Bos taurus Actin-related protein 2/3 complex subunit 3 (ARPC3)

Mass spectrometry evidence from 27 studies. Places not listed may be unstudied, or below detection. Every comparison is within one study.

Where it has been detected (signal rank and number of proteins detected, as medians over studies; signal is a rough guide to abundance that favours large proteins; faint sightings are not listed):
myoblasts  #190 of 4800 (1 study)
peripheral blood lymphocytes  #130 of 1900 (1 study)
granulosa cells  #430 of 4100 (1 study)
soft palate epithelial cells (Bos taurus with Foot-and-mouth disease virus)  #420 of 2400 (1 study)
endometrial epithelial cells  #390 of 1700 (1 study)
milk somatic cells  #420 of 1500 (1 study)
4-6 cell embryo  #530 of 1600 (1 study)
anterior pituitary  #850 of 3800 (1 study)
submandibular gland  #820 of 3100 (1 study)
corpus luteum  #630 of 1700 (1 study)
embryo  #660 of 1700 (1 study)
oocytes  #470 of 840 (1 study)
liver  #450 of 720 (1 study)
8-12 cell embryo  #690 of 1600 (1 study)
cerebral cortex  #630 of 1200 (1 study)
kidney  #1500 of 5200 (1 study)
vitreous humor  #720 of 1200 (1 study)
cumulus cells  #980 of 2100 (1 study)
rumen epithelium  #1200 of 3000 (1 study)
blastocyst  #1000 of 2200 (2 studies, 670 to 1400)
MDBK cells (Bos taurus with Caprine alphaherpesvirus 1)  #1300 of 3100 (1 study)
MDBK cells  #1300 of 3100 (1 study)
testis  #1600 of 4400 (1 study)
arcuate nucleus  #1800 of 4300 (1 study)
sperm  #1600 of 2500 (1 study)

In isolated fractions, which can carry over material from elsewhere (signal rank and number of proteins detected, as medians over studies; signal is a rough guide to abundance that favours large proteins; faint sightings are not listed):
rod outer segments, membranes  #430 of 2900 (1 study)
lens cortex, insoluble fraction  #290 of 1200 (1 study)
ovarian medulla, decellularized extracellular matrix  #470 of 2200 (1 study)
uterine fluid, extracellular vesicles  #540 of 2100 (1 study)
oviduct, decellularized extracellular matrix  #580 of 2500 (1 study)

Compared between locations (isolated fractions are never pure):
outer cortex region 2 vs inner cortex, in insoluble fraction of lens cortex fiber cells from bovine lenses: 1.5x lower (n=4)
ovarian cortex vs ovarian medulla, in Bos taurus decellularized extracellular matrix: 1.6x lower (n=10)